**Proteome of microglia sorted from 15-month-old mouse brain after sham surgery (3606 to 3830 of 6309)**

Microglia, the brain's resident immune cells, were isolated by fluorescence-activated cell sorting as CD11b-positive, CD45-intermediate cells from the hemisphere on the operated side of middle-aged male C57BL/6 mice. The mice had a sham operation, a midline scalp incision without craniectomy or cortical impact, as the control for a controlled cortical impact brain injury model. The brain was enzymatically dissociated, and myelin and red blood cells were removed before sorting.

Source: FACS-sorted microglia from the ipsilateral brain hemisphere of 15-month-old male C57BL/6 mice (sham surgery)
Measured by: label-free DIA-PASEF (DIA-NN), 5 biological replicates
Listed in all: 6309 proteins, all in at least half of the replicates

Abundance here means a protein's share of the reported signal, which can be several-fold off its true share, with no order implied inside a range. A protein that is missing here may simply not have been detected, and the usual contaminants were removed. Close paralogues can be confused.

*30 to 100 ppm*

| gene name | accession | name |
| --- | --- | --- |
| Abhd6 | Q8R2Y0 | Monoacylglycerol lipase ABHD6 |
| Actr10 | Q9QZB7 | Actin-related protein 10 |
| Aldh3b1 | Q80VQ0 | Aldehyde dehydrogenase family 3 member B1 |
| Alg9 | Q8VDI9 | Alpha-1,2-mannosyltransferase ALG9 |
| Ano6 | Q6P9J9 | Anoctamin-6 |
| Apod | P51910 | Apolipoprotein D |
| Atpaf1 | Q811I0 | ATP synthase mitochondrial F1 complex assembly factor 1 |
| Bccip | Q9CWI3 | BRCA2 and CDKN1A-interacting protein |
| Bicral | Q8CHH5 | BRD4-interacting chromatin-remodeling complex-associated protein-like |
| Carhsp1 | Q9CR86 | Calcium-regulated heat stable protein 1 |
| Ccdc50 | Q810U5 | Coiled-coil domain-containing protein 50 |
| Cdk19 | Q8BWD8 | Cyclin-dependent kinase 19 |
| Cdkn1b | P46414 | Cyclin-dependent kinase inhibitor 1B |
| Chd8 | Q09XV5 | Chromodomain-helicase-DNA-binding protein 8 |
| Clstn1 | Q9EPL2 | Calsyntenin-1 |
| Ctc1 | Q5SUQ9 | CST complex subunit CTC1 |
| Ctsg | P28293 | Cathepsin G |
| Dcaf8 | Q8N7N5 | DDB1- and CUL4-associated factor 8 |
| Dcun1d5 | Q9CXV9 | DCN1-like protein 5 |
| Dhx38 | Q80X98 | Pre-mRNA-splicing factor ATP-dependent RNA helicase PRP16 |
| Elac2 | Q80Y81 | Zinc phosphodiesterase ELAC protein 2 |
| Eogt | Q8BYW9 | EGF domain-specific O-linked N-acetylglucosamine transferase |
| Fcsk | Q7TMC8 | L-fucose kinase |
| Fes | P16879 | Tyrosine-protein kinase Fes/Fps |
| Fhip2a | Q8CDM8 | FHF complex subunit HOOK interacting protein 2A |
| Flot2 | Q60634 | Flotillin-2 |
| Fxr2 | Q9WVR4 | RNA-binding protein FXR2 |
| Gab1 | Q9QYY0 | GRB2-associated-binding protein 1 |
| Gab2 | Q9Z1S8 | GRB2-associated-binding protein 2 |
| Gda | Q9R111 | Guanine deaminase |
| Gfpt1 | P47856 | Glutamine--fructose-6-phosphate aminotransferase [isomerizing] 1 |
| Gnai1 | B2RSH2 | Guanine nucleotide-binding protein G(i) subunit alpha-1 |
| Gorasp1 | Q91X51 | Golgi reassembly-stacking protein 1 |
| Guk1 | Q64520 | Guanylate kinase |
| Hacd2 | Q9D3B1 | Very-long-chain (3R)-3-hydroxyacyl-CoA dehydratase 2 |
| Heatr5a | Q5PRF0 | HEAT repeat-containing protein 5A |
| Hmgb3 | O54879 | High mobility group protein B3 |
| Hmgcs2 | P54869 | Hydroxymethylglutaryl-CoA synthase, mitochondrial |
| Igfbp7 | Q61581 | Insulin-like growth factor-binding protein 7 |
| Il18 | P70380 | Interleukin-18 |
| Ino80e | A0A0U1RQ91 | INO80 complex subunit E |
| Irgm2 | A0A140LIF8 | Immunity-related GTPase family M protein 2 |
| Kmt2d | Q6PDK2 | Histone-lysine N-methyltransferase 2D |
| Krt19 | P19001 | Keratin, type I cytoskeletal 19 |
| Lag3 | Q61790 | Lymphocyte activation gene 3 protein |
| Mindy1 | Q76LS9 | Ubiquitin carboxyl-terminal hydrolase MINDY-1 |
| Mknk1 | O08605 | MAP kinase-interacting serine/threonine-protein kinase 1 |
| Mrpl24 | Q9CQ06 | Large ribosomal subunit protein uL24m |
| Mrpl37 | Q921S7 | Large ribosomal subunit protein mL37 |
| Mrpl40 | Q9Z2Q5 | Large ribosomal subunit protein mL40 |
| Mrpl53 | Q9D1H8 | Large ribosomal subunit protein mL53 |
| Mrps22 | Q9CXW2 | Small ribosomal subunit protein mS22 |
| Mtco1 | P00397 | Cytochrome c oxidase subunit 1 |
| Mtr | A6H5Y3 | Methionine synthase |
| Nfam1 | Q8R4V1 | NFAT activation molecule 1 |
| Nosip | Q9D6T0 | Nitric oxide synthase-interacting protein |
| Nr1h5 | A0A0G2JDF2 | Nuclear receptor subfamily 1, group H, member 5 |
| Nt5c2 | Q3V1L4 | Cytosolic purine 5'-nucleotidase |
| Nudcd3 | Q8R1N4 | NudC domain-containing protein 3 |
| Osbp | Q3B7Z2 | Oxysterol-binding protein 1 |
| Pdcd4 | Q61823 | Programmed cell death protein 4 |
| Phf2 | Q9WTU0 | Lysine-specific demethylase PHF2 |
| Pkig | O70139 | cAMP-dependent protein kinase inhibitor gamma |
| Plcl1 | Q3USB7 | Inactive phospholipase C-like protein 1 |
| Polr1f | Q78WZ7 | DNA-directed RNA polymerase I subunit RPA43 |
| Pom121 | Q8K3Z9 | Nuclear envelope pore membrane protein POM 121 |
| Ppp2r5d | Q7TNL5 | Serine/threonine-protein phosphatase 2A 56 kDa regulatory subunit |
| Prpf38a | Q4FK66 | Pre-mRNA-splicing factor 38A |
| Prps1 | Q9D7G0 | Ribose-phosphate pyrophosphokinase 1 |
| Ptcd3 | Q14C51 | Small ribosomal subunit protein mS39 |
| Rabep1 | O35551 | Rab GTPase-binding effector protein 1 |
| Rap2b | P61226 | Ras-related protein Rap-2b |
| Rpa1 | Q8VEE4 | Replication protein A 70 kDa DNA-binding subunit |
| Rpl37a | P61514 | Large ribosomal subunit protein eL43 |
| Sap130 | Q8BIH0 | Histone deacetylase complex subunit SAP130 |
| Sbno1 | Q689Z5 | Protein strawberry notch homolog 1 |
| Sec11c | Q9D8V7 | Signal peptidase complex catalytic subunit SEC11C |
| Sec24b | Q80ZX0 | SEC24 homolog B, COPII coat complex component |
| Septin9 | Q80UG5 | Septin-9 |
| Setd1a | E9PYH6 | Histone-lysine N-methyltransferase SETD1A |
| Slc17a7 | Q3TXX4 | Vesicular glutamate transporter 1 |
| Slc7a5 | Q9Z127 | Large neutral amino acids transporter small subunit 1 |
| Sp100 | O35892 | Nuclear autoantigen Sp-100 |
| Spg21 | Q9CQC8 | Maspardin |
| Stx1a | O35526 | Syntaxin-1A |
| Svil | Q8K4L3 | Supervillin |
| Synrg | Q5SV85 | Synergin gamma |
| Tbc1d23 | Q8K0F1 | TBC1 domain family member 23 |
| Tjp2 | Q9Z0U1 | Tight junction protein 2 |
| Trappc5 | Q9CQA1 | Trafficking protein particle complex subunit 5 |
| Trem2 | Q99NH8 | Triggering receptor expressed on myeloid cells 2 |
| Urm1 | Q9D2P4 | Ubiquitin-related modifier 1 |
| Vps37c | Q8R105 | Vacuolar protein sorting-associated protein 37C |
| Vps51 | Q3UVL4 | Vacuolar protein sorting-associated protein 51 homolog |
| Wdr48 | Q8BH57 | WD repeat-containing protein 48 |
| Wdr7 | Q920I9 | WD repeat-containing protein 7 |
| Wdr83 | Q9DAJ4 | WD repeat domain-containing protein 83 |
| Wdr91 | Q7TMQ7 | WD repeat-containing protein 91 |
| Xrcc1 | Q60596 | DNA repair protein XRCC1 |
| Ythdf1 | P59326 | YTH domain-containing family protein 1 |
| Zc3h7b | F8VPP8 | Zinc finger CCCH type containing 7B |
| Zfp91 | Q62511 | E3 ubiquitin-protein ligase ZFP91 |
| Zmym2 | Q9CU65 | Zinc finger MYM-type protein 2 |
| Zmym4 | A2A791 | Zinc finger MYM-type protein 4 |
| Znf668 | Q8K2R5 | Zinc finger protein 668 |
| Zranb2 | Q9R020 | Zinc finger Ran-binding domain-containing protein 2 |

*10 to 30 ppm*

| gene | protein id | description |
| --- | --- | --- |
| Abcb6 | Q9DC29 | ATP-binding cassette sub-family B member 6 |
| Acbd6 | Q9D061 | Acyl-CoA-binding domain-containing protein 6 |
| Actn2 | Q9JI91 | Alpha-actinin-2 |
| Aftph | Q80WT5 | Aftiphilin |
| Ago1 | Q8CJG1 | Protein argonaute-1 |
| Alad | P10518 | Delta-aminolevulinic acid dehydratase |
| Amdhd2 | Q8JZV7 | N-acetylglucosamine-6-phosphate deacetylase |
| Angel2 | Q8K1C0 | Protein angel homolog 2 |
| Ap3s2 | Q8BSZ2 | AP-3 complex subunit sigma-2 |
| Arap1 | Q4LDD4 | Arf-GAP with Rho-GAP domain, ANK repeat and PH domain-containing protein 1 |
| Arap3 | Q8R5G7 | Arf-GAP with Rho-GAP domain, ANK repeat and PH domain-containing protein 3 |
| Arl5a | Q80ZU0 | ADP-ribosylation factor-like protein 5A |
| Arnt | P53762 | Aryl hydrocarbon receptor nuclear translocator |
| Atp8a2 | P98200 | Phospholipid-transporting ATPase IB |
| Atxn7l3b | Q3UD01 | Ataxin-7-like protein 3B |
| Bud23 | Q9CY21 | 18S rRNA (guanine-N(7))-methyltransferase |
| Bud31 | Q6PGH1 | Protein BUD31 homolog |
| Cacul1 | Q8R0X2 | CDK2-associated and cullin domain-containing protein 1 |
| Camk2g | Q923T9 | Calcium/calmodulin-dependent protein kinase type II subunit gamma |
| Cbx7 | Q8VDS3 | Chromobox protein homolog 7 |
| Ccdc88b | Q4QRL3 | Coiled-coil domain-containing protein 88B |
| Cdk5rap2 | Q8K389 | CDK5 regulatory subunit-associated protein 2 |
| Cebpa | P53566 | CCAAT/enhancer-binding protein alpha |
| Cfl2 | P45591 | Cofilin-2 |
| Churc1 | Q6DG52 | Protein Churchill |
| Cnbp | P53996 | CCHC-type zinc finger nucleic acid binding protein |
| Coq5 | Q9CXI0 | 2-methoxy-6-polyprenyl-1,4-benzoquinol methylase, mitochondrial |
| Coq6 | Q8R1S0 | Ubiquinone biosynthesis monooxygenase COQ6, mitochondrial |
| Dbr1 | Q923B1 | Lariat debranching enzyme |
| Ddx41 | Q91VN6 | Probable ATP-dependent RNA helicase DDX41 |
| Dhx8 | A2A4P0 | ATP-dependent RNA helicase DHX8 |
| Dis3l2 | Q8CI75 | DIS3-like exonuclease 2 |
| Dnajc17 | Q91WT4 | DnaJ homolog subfamily C member 17 |
| Dnajc2 | P54103 | DnaJ homolog subfamily C member 2 |
| Eif4ebp2 | P70445 | Eukaryotic translation initiation factor 4E-binding protein 2 |
| Eif5b | Q05D44 | Eukaryotic translation initiation factor 5B |
| Enpp5 | Q9EQG7 | Ectonucleotide pyrophosphatase/phosphodiesterase family member 5 |
| Ep400 | Q8CHI8 | E1A-binding protein p400 |
| Faim | Q9WUD8 | Fas apoptotic inhibitory molecule 1 |
| Fhl3 | Q9R059 | Four and a half LIM domains protein 3 |
| Fmr1 | P35922 | Fragile X messenger ribonucleoprotein 1 |
| Ggps1 | Q9WTN0 | Geranylgeranyl pyrophosphate synthase |
| Gna11 | P21278 | Guanine nucleotide-binding protein subunit alpha-11 |
| Gopc | Q8BH60 | Golgi-associated PDZ and coiled-coil motif-containing protein |
| Gsk3b | Q9WV60 | Glycogen synthase kinase-3 beta |
| Gtf2h2 | Q9JIB4 | General transcription factor IIH subunit 2 |
| Gtpbp4 | Q99ME9 | GTP-binding protein 4 |
| Hfe | P70387 | Hereditary hemochromatosis protein homolog |
| Hypk | Q9CR41 | Huntingtin-interacting protein K |
| Igsf6 | P0C6B7 | Immunoglobulin superfamily member 6 |
| Il6st | Q00560 | Interleukin-6 receptor subunit beta |
| Ilvbl | Q8BU33 | 2-hydroxyacyl-CoA lyase 2 |
| Jun | P05627 | Transcription factor Jun |
| Kdm5a | Q3UXZ9 | Lysine-specific demethylase 5A |
| Khdc4 | Q3TCX3 | KH homology domain-containing protein 4 |
| Kiaa0319l | Q8K135 | Dyslexia-associated protein KIAA0319-like protein |
| Letmd1 | Q924L1 | LETM1 domain-containing protein 1 |
| Man1b1 | A2AJ15 | Endoplasmic reticulum mannosyl-oligosaccharide 1,2-alpha-mannosidase |
| Map3k3 | Q61084 | Mitogen-activated protein kinase kinase kinase 3 |
| Matk | P41242 | Megakaryocyte-associated tyrosine-protein kinase |
| Mcm6 | P97311 | DNA replication licensing factor MCM6 |
| Me1 | P06801 | NADP-dependent malic enzyme |
| Mrps9 | Q9D7N3 | Small ribosomal subunit protein uS9m |
| Mtmr6 | Q8VE11 | Phosphatidylinositol-3,5-bisphosphate 3-phosphatase MTMR6 |
| Mtx1 | P47802 | Metaxin-1 |
| Naalad2 | Q9CZR2 | N-acetylated-alpha-linked acidic dipeptidase 2 |
| Nat2 | P50295 | Arylamine N-acetyltransferase 2 |
| Natd1 | Q9DBW3 | Protein NATD1 |
| Nbn | Q9R207 | Nibrin |
| Nlrx1 | Q3TL44 | NLR family member X1 |
| Nmnat1 | Q9EPA7 | Nicotinamide/nicotinic acid mononucleotide adenylyltransferase 1 |
| Nt5c3a | Q9D020 | Cytosolic 5'-nucleotidase 3A |
| Nt5c3b | Q3UFY7 | 7-methylguanosine phosphate-specific 5'-nucleotidase |
| Nt5dc1 | Q8C5P5 | 5'-nucleotidase domain-containing protein 1 |
| Nudt9 | Q8BVU5 | ADP-ribose pyrophosphatase, mitochondrial |
| Phf20l1 | Q8CCJ9 | PHD finger protein 20-like protein 1 |
| Phf6 | Q9D4J7 | PHD finger protein 6 |
| Plcl2 | Q8K394 | Inactive phospholipase C-like protein 2 |
| Ppt2 | O35448 | Lysosomal thioesterase PPT2 |
| Pus10 | Q9D3U0 | tRNA pseudouridine synthase Pus10 |
| Pym1 | Q8CHP5 | Partner of Y14 and mago |
| Rab43 | Q8CG50 | Ras-related protein Rab-43 |
| Rbks | Q8R1Q9 | Ribokinase |
| Rbm12b2 | Q66JV4 | RNA-binding protein 12B-B |
| Rbm33 | Q9CXK9 | RNA-binding protein 33 |
| Rbsn | Q80Y56 | Rabenosyn-5 |
| Rfc4 | Q99J62 | Replication factor C subunit 4 |
| Ring1 | O35730 | E3 ubiquitin-protein ligase RING1 |
| Rnf113a2 | Q14B01 | Ring finger protein 113A2 |
| Rpa3 | Q9CQ71 | Replication protein A 14 kDa subunit |
| Rpap3 | Q9D706 | RNA polymerase II-associated protein 3 |
| Rsl1d1 | Q8BVY0 | Ribosomal L1 domain-containing protein 1 |
| Sap30l | Q5SQF8 | Histone deacetylase complex subunit SAP30L |
| Scnm1 | Q8K136 | Sodium channel modifier 1 |
| Selenoo | Q9DBC0 | Protein adenylyltransferase SelO, mitochondrial |
| Serpinh1 | P19324 | Serpin H1 |
| Slc27a4 | Q91VE0 | Long-chain fatty acid transport protein 4 |
| Slc4a2 | P13808 | Anion exchange protein 2 |
| Smpdl3b | P58242 | Acid sphingomyelinase-like phosphodiesterase 3b |
| Srcin1 | Q9QWI6 | SRC kinase signaling inhibitor 1 |
| St6galnac4 | Q9R2B6 | Alpha-N-acetyl-neuraminyl-2,3-beta-galactosyl-1,3-N-acetyl-galactosaminide alpha-2,6-sialyltransferase |
| Stx18 | Q8VDS8 | Syntaxin-18 |
| Taf10 | Q8K0H5 | Transcription initiation factor TFIID subunit 10 |
| Tap2 | P36371 | Antigen peptide transporter 2 |
| Tbk1 | Q9WUN2 | Serine/threonine-protein kinase TBK1 |
| Tdrd7 | Q8K1H1 | Tudor domain-containing protein 7 |
| Them4 | Q3UUI3 | Acyl-coenzyme A thioesterase THEM4 |
| Tnpo3 | Q6P2B1 | Transportin-3 |
| Tnr | Q8BYI9 | Tenascin-R |
| Trappc11 | B2RXC1 | Trafficking protein particle complex subunit 11 |
| Trappc8 | A0A286YCX6 | Trafficking protein particle complex 8 |
| Ttn | A2ASS6 | Titin |
| Ube2j2 | Q6P073 | Ubiquitin-conjugating enzyme E2 J2 |
| Utp3 | Q9JI13 | Something about silencing protein 10 |
| Vcpip1 | Q8CDG3 | Deubiquitinating protein VCPIP1 |
| Virma | A2AIV2 | Protein virilizer homolog |
| Wdr70 | Q3TWF6 | WD repeat-containing protein 70 |
| Xrcc4 | Q924T3 | DNA repair protein XRCC4 |
| Zhx2 | Q8C0C0 | Zinc fingers and homeoboxes protein 2 |